**Os01g0233000, Salt stress root protein RS1, Oryza sativa**

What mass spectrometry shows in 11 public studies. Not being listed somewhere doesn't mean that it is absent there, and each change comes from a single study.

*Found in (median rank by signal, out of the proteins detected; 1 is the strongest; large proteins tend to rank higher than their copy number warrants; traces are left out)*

- seedling; no. 11 of 4200 (1 study)
- shoot; no. 54 of 4300 (1 study)
- shoot (Oryza sativa with Rhizoctonia solani); no. 55 of 4300 (1 study)
- leaf; no. 310 of 2900 (7 studies, 57 to 4600)
- leaf (Oryza sativa with Schizotetranychus oryzae); no. 220 of 510 (1 study)
- leaf (Oryza sativa with Magnaporthe oryzae); no. 1000 of 2300 (1 study)
- anther; no. 1300 of 2000 (1 study)
- seed; no. 3100 of 6000 (1 study)

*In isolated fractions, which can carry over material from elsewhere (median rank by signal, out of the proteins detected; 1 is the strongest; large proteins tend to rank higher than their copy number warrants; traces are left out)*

- shoot, extracellular vesicles; no. 1 of 3900 (1 study)
- shoot, extracellular vesicles (Oryza sativa with Rhizoctonia solani); no. 3 of 3300 (1 study)

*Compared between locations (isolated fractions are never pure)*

- Oryza sativa | seed vs leaf | 3.8-fold higher (n=3)